## Uncharacterized protein (PDS5B), Cavia porcellus [A0A286XCK5]

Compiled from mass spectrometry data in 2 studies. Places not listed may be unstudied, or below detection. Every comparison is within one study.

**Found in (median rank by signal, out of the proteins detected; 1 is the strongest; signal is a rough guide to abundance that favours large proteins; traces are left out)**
• retina — #320 of 6600 (1 study)
• choroid — #520 of 6700 (1 study)
• sclera — #540 of 6100 (1 study)

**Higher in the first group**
• aortic constriction plus isoproterenol heart failure vs sham control, in left ventricle free wall of guinea pig hearts: 1.7-fold (n=4)